Mus musculus A630010A05Rik RIKEN cDNA A630010A05 gene

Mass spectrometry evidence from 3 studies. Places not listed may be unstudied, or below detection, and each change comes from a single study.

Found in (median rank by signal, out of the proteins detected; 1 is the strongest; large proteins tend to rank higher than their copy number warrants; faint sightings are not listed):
gonadal white adipocytes [no. 4700 of 7600 (1 study)]

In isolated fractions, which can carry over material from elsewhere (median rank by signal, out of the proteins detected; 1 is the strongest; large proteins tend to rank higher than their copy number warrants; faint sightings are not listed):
striatum, synaptosomes [no. 1800 of 7800 (1 study)]

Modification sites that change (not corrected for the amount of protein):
T11 phosphorylation (A9C474): mouse embryonic stem cells grown in SILAC medium; etoposide (0.5 µM, 4 h) vs untreated: 1.8-fold lower (n=2)